== IRF6 – IRF tryptophan pentad repeat domain-containing protein, Gallus gallus ==

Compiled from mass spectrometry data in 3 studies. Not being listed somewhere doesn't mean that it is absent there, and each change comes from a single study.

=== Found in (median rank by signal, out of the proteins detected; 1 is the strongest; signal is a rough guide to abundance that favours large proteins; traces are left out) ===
bursa of Fabricius (Gallus gallus with Reticuloendotheliosis virus) [#2400 of 5600 (1 study)]
midbrain [#3800 of 5800 (1 study)]

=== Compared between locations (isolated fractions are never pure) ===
Gallus gallus embryo cells; migrasomes (collagen) vs cell body: 3.1× lower (n=3)
Gallus gallus embryo cells; migrasomes (trypsin) vs cell body: 2.6× lower (n=2)